# Histone-lysine N-methyltransferase (Kmt2a), Rattus norvegicus

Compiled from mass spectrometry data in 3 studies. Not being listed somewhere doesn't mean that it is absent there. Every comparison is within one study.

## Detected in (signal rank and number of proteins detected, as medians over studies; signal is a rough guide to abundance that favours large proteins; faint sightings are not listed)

- R28 cells — rank 1600 of 4200 (1 study)
- heart primordium — rank 4400 of 7200 (1 study)
- primitive heart tube — rank 4700 of 7100 (1 study)

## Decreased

- 3 days of differentiation vs undifferentiated myoblasts, in membrane-enriched fraction of rat L6 myoblast cell line differentiated into myotubes: 2× (n=3)
- 7-day myotubes vs undifferentiated myoblasts, in membrane-enriched fraction of rat L6 myoblast cell line differentiated into myotubes: 2× (n=3)